== Heterogeneous nuclear ribonucleoprotein H2 (HNRNPH2) in Bos taurus ==

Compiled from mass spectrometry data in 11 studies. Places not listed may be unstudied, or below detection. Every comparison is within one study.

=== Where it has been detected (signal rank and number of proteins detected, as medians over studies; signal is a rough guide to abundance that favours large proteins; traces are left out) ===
* myoblasts — #1200 of 4800 (1 study)
* granulosa cells — #1400 of 4100 (1 study)
* vitreous humor — #730 of 1200 (1 study)
* 8-12 cell embryo — #1100 of 1600 (1 study)
* corpus luteum — #1200 of 1700 (1 study)
* anterior pituitary — #1800 of 3800 (1 study)
* rumen epithelium — #1700 of 3000 (1 study)
* submandibular gland — #1700 of 3100 (1 study)
* testis — #2400 of 4400 (1 study)
* kidney — #3600 of 5200 (1 study)

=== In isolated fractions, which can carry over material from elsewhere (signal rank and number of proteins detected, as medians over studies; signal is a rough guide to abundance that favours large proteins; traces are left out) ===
* endometrium, decellularized extracellular matrix — #370 of 1900 (1 study)
* oviduct, decellularized extracellular matrix — #550 of 2500 (1 study)

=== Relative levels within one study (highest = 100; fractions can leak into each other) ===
* endometrium decellularized extracellular matrix 100, oviduct decellularized extracellular matrix 61, ovarian cortex decellularized extracellular matrix 38, ovarian medulla decellularized extracellular matrix 35